Title: Rattus norvegicus Arhgef12 (Rho guanine nucleotide exchange factor 12)

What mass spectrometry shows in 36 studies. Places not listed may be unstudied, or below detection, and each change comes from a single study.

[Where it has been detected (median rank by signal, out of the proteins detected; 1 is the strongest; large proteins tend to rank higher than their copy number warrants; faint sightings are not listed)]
- lung | no. 1700 of 7600 (2 studies, 1300 to 2100)
- cortical neurons | no. 1400 of 4700 (1 study)
- INS-1E cells | no. 2100 of 10000 (1 study)
- medial prefrontal cortex | no. 1700 of 4500 (1 study)
- cardiomyocytes | no. 2000 of 5500 (1 study)
- kidney | no. 2400 of 7300 (3 studies, 1800 to 3600)
- hippocampus | no. 2400 of 6800 (4 studies, 1300 to 4300)
- primitive heart tube | no. 2700 of 7100 (1 study)
- frontal cortex | no. 2500 of 5800 (2 studies, 1600 to 3400)
- cerebral cortex | no. 2000 of 3900 (1 study)
- glomerulus | no. 2600 of 6200 (1 study)
- heart | no. 2600 of 6400 (3 studies, 2000 to 2800)
- neurointermediate lobe of pituitary | no. 2900 of 7400 (2 studies, 2300 to 3600)
- nucleus accumbens | no. 2600 of 5900 (2 studies, 2400 to 2900)
- left atrium | no. 2600 of 5600 (1 study)
- right atrium | no. 2700 of 5700 (1 study)
- trigeminal ganglion | no. 2500 of 4800 (1 study)
- R28 cells | no. 2400 of 4200 (1 study)
- right ventricle | no. 2800 of 5300 (1 study)
- left ventricle | no. 2800 of 5400 (1 study)
- cerebellum molecular layer | no. 2800 of 5100 (1 study)
- liver | no. 2400 of 3700 (7 studies, 1800 to 3000)
- heart primordium | no. 3500 of 7200 (1 study)
- cerebellar white matter | no. 2900 of 4900 (1 study)
- kidney tubules | no. 3300 of 5900 (1 study)
- spinal cord | no. 3800 of 6700 (2 studies, 3800 to 3900)
- bone marrow mesenchymal stromal cells | no. 4200 of 7300 (1 study)

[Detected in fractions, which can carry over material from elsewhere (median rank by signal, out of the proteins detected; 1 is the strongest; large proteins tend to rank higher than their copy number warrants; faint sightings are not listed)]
- INS-1E cells, cytoplasm | no. 1200 of 6800 (1 study)
- frontal cortex, synaptosomes | no. 1400 of 6700 (1 study)
- INS-1E cells, membranes | no. 2500 of 9300 (1 study)

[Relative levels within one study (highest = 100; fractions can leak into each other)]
- lung 100, kidney 46, testis 19
- fractions of INS-1E cells: cytoplasm 100, whole 43, membranes 31, nucleus 14

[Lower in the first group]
- MCAO with 1 day reperfusion vs sham [right cerebral cortex of adult rats]: 1.6-fold (n=4)
- MCAO with 7 days reperfusion vs sham [right cerebral cortex of adult rats]: 1.6-fold (n=4)

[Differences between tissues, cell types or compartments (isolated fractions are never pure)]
- cytoplasm vs total lysate [Rattus norvegicus INS-1E cells]: 1.7-fold higher (n=3)
- membrane fraction vs total lysate [Rattus norvegicus INS-1E cells]: 1.7-fold lower (n=3)
- nucleus vs total lysate [Rattus norvegicus INS-1E cells]: 3.2-fold lower (n=3)
- tubules vs glomeruli, after ex vivo perifusion [Rattus norvegicus]: 1.9-fold lower (n=3)
- lung vs kidney [Rattus norvegicus]: 2-fold higher (n=4)
- testis vs kidney [Rattus norvegicus]: 2.4-fold lower (n=4)

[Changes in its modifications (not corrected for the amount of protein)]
- S12 phosphorylation (A0A0G2K860): myocardial hypertrophy and fibrosis model vs control [rat cardiac cells in an in vitro model of myocardial hypertrophy and fibrosis]: 1.5-fold lower (n=3)
- S22 phosphorylation (D3ZYR0): hyperosmotic stress vs untreated [differentiated rat L6 myotubes]: 2.6-fold higher (n=3)
- S337 phosphorylation (D3ZYR0): hyperosmotic stress vs untreated [differentiated rat L6 myotubes]: 3.7-fold higher (n=3)
- S341 phosphorylation (D3ZYR0): hyperosmotic stress vs untreated [differentiated rat L6 myotubes]: 5.7-fold higher (n=3)
- S41 phosphorylation (D3ZYR0): DNP vs untreated [differentiated rat L6 myotubes]: 2.2-fold lower (n=4)
- S41 phosphorylation (D3ZYR0): aripiprazole vs untreated [differentiated rat L6 myotubes]: 1.6-fold lower (n=4)